NFATC3 – RHD domain-containing protein, Gallus gallus

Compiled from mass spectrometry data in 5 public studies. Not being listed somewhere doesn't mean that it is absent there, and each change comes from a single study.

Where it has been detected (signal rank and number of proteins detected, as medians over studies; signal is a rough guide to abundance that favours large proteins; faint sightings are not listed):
* bursa of Fabricius (Gallus gallus with Reticuloendotheliosis virus) [rank 620 of 5600 (1 study)]
* DT40 cells [rank 2600 of 5100 (2 studies, 2200 to 2900)]

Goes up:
* day 6 vs day 1 of chondrogenic culture [chondrogenic micromass cultures from chicken embryonic limb bud chondroprogenitor cells]: 2.5-fold (n=3)

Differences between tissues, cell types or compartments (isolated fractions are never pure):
* migrasomes (collagen) vs cell body [Gallus gallus embryo cells]: 1.4-fold lower (n=3)
* migrasomes (trypsin) vs cell body [Gallus gallus embryo cells]: 1.6-fold lower (n=2)